**Yarrowia lipolytica DED1, Note:Similar to DED1 ATP-dependent RNA helicase DED1 (Yarrowia lipolytica (strain CLIB 122 / E 150))**

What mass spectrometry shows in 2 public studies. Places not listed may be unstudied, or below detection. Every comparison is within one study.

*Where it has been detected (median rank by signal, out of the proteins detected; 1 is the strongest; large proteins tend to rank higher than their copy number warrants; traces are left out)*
  cultured cells  rank 230 of 4300 (2 studies, 160 to 310)

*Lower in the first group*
  29 h vs 8 h — Yarrowia lipolytica W29 cells in a time-course culture — 1.8-fold (n=2)
  50 h vs 8 h — Yarrowia lipolytica W29 cells in a time-course culture — 2.2-fold (n=3)